Rattus norvegicus Sp3 (Sp3 transcription factor)

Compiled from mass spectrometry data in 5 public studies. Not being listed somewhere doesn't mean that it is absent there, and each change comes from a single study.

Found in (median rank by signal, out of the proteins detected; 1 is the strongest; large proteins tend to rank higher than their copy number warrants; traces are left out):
glomerulus [no. 3200 of 6200 (1 study)]
thymus [no. 2600 of 3800 (1 study)]
heart primordium [no. 3800 of 7200 (1 study)]
kidney tubules [no. 3700 of 5900 (1 study)]
primitive heart tube [no. 4400 of 7100 (1 study)]
neurointermediate lobe of pituitary [no. 4700 of 7000 (1 study)]
INS-1E cells [no. 6400 of 10000 (1 study)]

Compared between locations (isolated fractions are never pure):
Rattus norvegicus INS-1E cells; nucleus vs total lysate: 2.1× higher (n=3)